**Homo sapiens TRPC4AP – Short transient receptor potential channel 4-associated protein**

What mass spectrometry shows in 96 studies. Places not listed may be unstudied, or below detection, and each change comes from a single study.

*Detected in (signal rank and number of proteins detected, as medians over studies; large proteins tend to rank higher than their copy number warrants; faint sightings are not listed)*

- prostate cancer cells — #1200 of 2000 (1 study)
- low-grade serous ovarian carcinoma cell lines — #2500 of 5500 (1 study)
- BT-474 cells — #2900 of 6100 (3 studies, 1800 to 4700)
- SW1463 cells — #3700 of 8600 (1 study)
- HFFF-TERT fibroblasts (Homo sapiens with human cytomegalovirus) — #3700 of 5800 (1 study)
- embryonic stem cells — #4700 of 9200 (2 studies, 3900 to 5500)
- SK-BR-3 cells — #3700 of 5600 (1 study)
- RKO cells — #4300 of 7300 (3 studies, 3800 to 4800)
- trophectoderm-like cells — #4700 of 8600 (1 study)
- THP-1 cells — #3900 of 5900 (1 study)
- D283 Med cells — #4900 of 9600 (1 study)
- Huh7 cells — #5000 of 9800 (3 studies, 4900 to 6700)
- HepG2 cells — #4700 of 8200 (6 studies, 3900 to 5300)
- HMC3 cells — #4700 of 8100 (2 studies, 4000 to 5300)
- MDA-MB-231-LM2 cells — #3900 of 5600 (1 study)
- MIA PaCa-2 cells — #4800 of 8600 (1 study)
- kidney tubular epithelial cells — #5100 of 9200 (1 study)
- SW620 cells — #4300 of 6500 (1 study)
- K029A cells — #4400 of 6600 (1 study)
- MRC-5 cells — #4100 of 5900 (1 study)
- PSN1 cells — #5100 of 8900 (1 study)
- HCT116 cells — #5000 of 8500 (6 studies, 3800 to 5600)
- HEK293 cells — #5100 of 8700 (5 studies, 4000 to 7000)
- HEK293T cells — #5100 of 8500 (5 studies, 2400 to 6000)
- Calu-3 cells (Homo sapiens with Severe acute respiratory syndrome coronavirus 2) — #4800 of 7400 (1 study)
- Jurkat cells — #5100 of 8100 (4 studies, 4100 to 6000)
- A375 cells — #5400 of 9000 (1 study)
- PC-3 cells — #5400 of 9000 (1 study)
- blood outgrowth endothelial cells — #5300 of 8300 (1 study)
- MCF7 cells — #5200 of 8100 (2 studies, 4500 to 6000)
- K562 cells — #5100 of 7700 (3 studies, 5100 to 5400)
- U2OS cells — #5700 of 9300 (2 studies, 4800 to 6600)
- KYSE-270 cells — #5400 of 8300 (1 study)
- T-REx-293 cells — #5700 of 8900 (1 study)
- lung endothelial cells — #5600 of 8500 (1 study)
- brain endothelial cells — #5600 of 8500 (1 study)
- induced pluripotent stem cells — #5500 of 8000 (3 studies, 4300 to 6600)
- LS180 cells — #6400 of 11000 (1 study)
- HT-29 cells — #6000 of 9400 (2 studies, 5300 to 6700)
- kidney endothelial cells — #5700 of 8500 (1 study)
- cardiac endothelial cells — #5700 of 8400 (1 study)
- endothelial colony forming cells — #5700 of 8300 (1 study)
- liver endothelial cells — #5800 of 8400 (1 study)
- iPSC-derived macrophages — #6100 of 9100 (1 study)
- MDA-MB-468 cells — #6600 of 11000 (1 study)
- aortic endothelial cells — #5900 of 8600 (1 study)
- embryoid bodies — #6300 of 9500 (1 study)
- foreskin fibroblasts — #6100 of 8800 (1 study)
- lymphoma cell lines — #6200 of 9100 (1 study)
- MDA-MB-231 cells — #6400 of 9500 (2 studies, 6300 to 6500)
- 1321N1 cells — #7200 of 11000 (1 study)
- SK-MEL-28 cells — #7400 of 11000 (1 study)

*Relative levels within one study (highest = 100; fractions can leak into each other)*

- LCC2 cells 100, HCC1569 cells 82, SK-BR-3 cells 76, MCF7 cells 60, down to HCC70 cells 43
- HCC2157 cells 100, HCC1599 cells 87, MDA-MB-231 cells 64, SUM185PE cells 61, down to BT-549 cells 39

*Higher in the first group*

- 6 Gy irradiation (48 h) vs untreated, in PBRM1 knockout cells, in human 1BR3-hTERT immortalized fibroblasts: 2× (n=2)
- TGFB1 (10 ng/mL, 48 h) vs untreated, in human HCCLM3 hepatocellular carcinoma cells: 1.6× (n=3)
- MG132 vs untreated, in wild type, in cytosolic fraction of human HEK293 cells: 2× (n=3)
- MLN4924 (2 µM, 6 h) vs DMSO, in human HEK293T cells: 5.1× (n=3)
- MLN4924 (2 µM, 24 h) vs DMSO, in human HEK293T cells: 12× (n=3)
- MG132 (20 µM, 4 h) vs untreated, in human HEK293 Flp-In T-REx cells expressing PSMA4-miniTurbo: 2.2× (n=4)
- elesclomol with CuCl2 vs vehicle (DMSO), in human HT-1080 fibrosarcoma cells: 1.5× (n=3)
- 8 uM Bortezomib (4 h) vs untreated, proliferative cells, in human IMR90 lung fibroblasts: 2.5× (n=4)
- 8 uM Bortezomib (4 h) vs untreated, senescent cells, in human IMR90 lung fibroblasts: 2.6× (n=4)
- passage 0 vs day 17 of differentiation, in human induced pluripotent stem cells differentiated into keratinocytes in culture: 1.5× (n=5)
- erdafitinib-resistant vs parental, in human JMSU1 bladder cancer cells: 1.7× (n=3)
- triciribine (24 h) vs DMSO (24 h), in human KASUMI-10 acute lymphoblastic leukemia cells: 1.4× (n=4)
- 100 nM carfilzomib (4 h) vs DMSO, in human OPM2 multiple myeloma cells: 1.6× (n=3)
- 1 nM R1881 for 14 h vs DMSO, in human VCaP prostate cancer cells after 2 days in hormone-deprived medium: 1.6× (n=3)
- 1 nM R1881 for 28 h vs DMSO, in human VCaP prostate cancer cells after 2 days in hormone-deprived medium: 1.5× (n=3)

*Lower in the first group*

- 22Rv1 prostate cancer cells vs benign RWPE-1 cells, both in MEM, in human 22Rv1 prostate cancer cells vs human RWPE-1 benign prostate epithelial cells: 3.3× (n=3)
- influenza A virus infection (18 h) vs mock, in human A549 cells: 2× (n=3)
- Torin vs DMSO, in cultured human cells (FamC set): 1.4× (n=4)
- embryoid bodies vs iPSCs, in embryoid bodies differentiated from human hi12 iPSCs vs human hi12 induced pluripotent stem cells: 2.3× (n=3)
- embryoid body differentiation vs undifferentiated stem cells, in embryoid bodies differentiated from human HS980 embryonic stem cells vs human HS980 embryonic stem cells: 1.4× (n=3)
- 5 µM FRB44 vs untreated, in patient-derived GNS166 glioma stem cells cultured as adherent neural stem cell cultures: 2.2× (n=4)
- 5 µM FRB56 vs untreated, in patient-derived GNS166 glioma stem cells cultured as adherent neural stem cell cultures: 1.9× (n=4)
- BI03058451 (1 µM, 24 h) vs DMSO, in human HEK293 cells: 2.5× (n=3)
- cycloheximide (100 µg/ml, 24 h) vs DMSO, in human HEK293 cells: 2.7× (n=3)
- CC-885 (1 µM, 24 h) vs DMSO, in human HEK293 cells: 2.4× (n=3)
- miR-34a vs negative control siRNA, in human HEK293T cells: 1.3× (n=5)
- abasic-modified miR-34a vs negative control siRNA, in human HEK293T cells: 1.3× (n=5)
- diclofenac plus interleukin-6 vs interleukin-6 alone, in human HepG2 hepatoma cells: 2× (n=3)
- diclofenac vs DMSO vehicle, in human HepG2 hepatoma cells: 1.9× (n=3)
- venetoclax-azacitidine resistant subline vs parental, in human HL-60 acute myeloid leukemia cells: 1.7× (n=4)
- narciclasine (24 h) vs DMSO, in human HMC3 microglial cells: 1.8× (n=3)
- PSTK knockout vs wild type, both treated with BSO, in human HT-1080 cells: quantified only in wild type + BSO (n=5)
- MERS-CoV infection (24 h) vs mock, in human Huh7 hepatoma cells: 1.9× (n=3)
- Zika virus infection vs mock, in empty-vector control cells, in human Huh7.5 hepatoma cells transduced with lentivirus: quantified only in control mock (n=4)
- dengue virus 2 infection vs mock, in empty-vector control cells, in human Huh7.5 hepatoma cells transduced with lentivirus: 1.9× (n=5)
- DMAG-17 (3 days) vs untreated, in proliferative early-passage human IMR90 lung fibroblasts: 1.6× (n=3)
- day 4 vs day 0 of neuronal differentiation, in H9 human embryonic stem cells differentiating into induced neurons by NGN2 induction: 1.4× (n=2)
- day 6 vs day 0 of neuronal differentiation, in H9 human embryonic stem cells differentiating into induced neurons by NGN2 induction: 1.5× (n=2)
- day 8 vs day 0 of neuronal differentiation, in H9 human embryonic stem cells differentiating into induced neurons by NGN2 induction: 1.8× (n=2)
- day 10 vs day 0 of neuronal differentiation, in H9 human embryonic stem cells differentiating into induced neurons by NGN2 induction: 2× (n=2)
- day 12 vs day 0 of neuronal differentiation, in H9 human embryonic stem cells differentiating into induced neurons by NGN2 induction: 1.6× (n=2)
- day 17 of differentiation vs day 0, in human induced pluripotent stem cells differentiated into keratinocytes in culture: 1.6× (n=5)
- day 14 of neuronal differentiation vs undifferentiated iPSCs, in human KOLF2.1J iPSCs differentiated into neurons in culture: 1.6× (n=5)
- day 21 of neuronal differentiation vs undifferentiated iPSCs, in human KOLF2.1J iPSCs differentiated into neurons in culture: 1.6× (n=5)
- chronic BRAF-inhibitor resistant vs parental, both DMSO-treated, in human K029A melanoma cells: 1.4× (n=3)
- LNCaP prostate cancer cells vs benign RWPE-1 cells, both in MEM, in human LNCaP prostate cancer cells vs human RWPE-1 benign prostate epithelial cells: 3.9× (n=3)
- compound T (48 h) vs DMSO, in human LNCaP cells: 7× (n=3)
- tamoxifen-resistant (TAMR) vs parental, both serum-starved and unstimulated, in human MCF7 breast cancer cells: 6.8× (n=3)
- radioresistant vs parental (radiosensitive), in human MDA-MB-231 triple-negative breast cancer cells: quantified only in parental (n=3)
- PRLX-93936 (500 nM, 10 h) vs DMSO, in human PANC-1 pancreatic cancer cells: 2.3× (n=3)
- 5 uM brequinar (24 h) vs DMSO, in human PaTu-8902 pancreatic cancer cells: 1.4× (n=3)
- 500 nM brequinar (7 days) vs DMSO, in human PaTu-8902 pancreatic cancer cells: 3× (n=3)
- 5 uM brequinar (7 days) vs DMSO, in human PaTu-8902 pancreatic cancer cells: 3.7× (n=3)
- 5 uM brequinar (24 h) vs DMSO, in human PaTu-8988T pancreatic cancer cells: 1.4× (n=3)
- compound T (48 h) vs DMSO, in human PC3 cells: 1.7× (n=3)
- diclofenac (6 h) vs untreated, in primary human hepatocytes in culture: 8.8× (n=3)
- interleukin-6 plus diclofenac vs interleukin-6 alone (6 h), in primary human hepatocytes in culture: 12× (n=3)
- 500 nM decitabine vs untreated, in human SKOV3-IP1 ovarian cancer cells: 2.1× (n=3)
- MVA infection (4 h) vs mock-infected (4 h), in PMA-differentiated human THP-1 macrophages: 2.8× (n=2)
- MVA infection (12 h) vs mock-infected (12 h), in PMA-differentiated human THP-1 macrophages: 4.6× (n=2)
- MVA infection with cytosine arabinoside (12 h) vs mock-infected (12 h), in PMA-differentiated human THP-1 macrophages: 4.2× (n=2)
- temozolomide for 3 days vs untreated, in human U251 glioblastoma cells under continuous temozolomide treatment: 1.6× (n=5)
- temozolomide for 6 days vs untreated, in human U251 glioblastoma cells under continuous temozolomide treatment: 1.6× (n=5)

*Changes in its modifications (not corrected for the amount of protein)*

- K511 ubiquitination (GlyGly-Lys) (Q8TEL6): SARS-CoV-2 infection (24 h) vs mock, in human A549-ACE2 cells: 2.7× lower (n=4)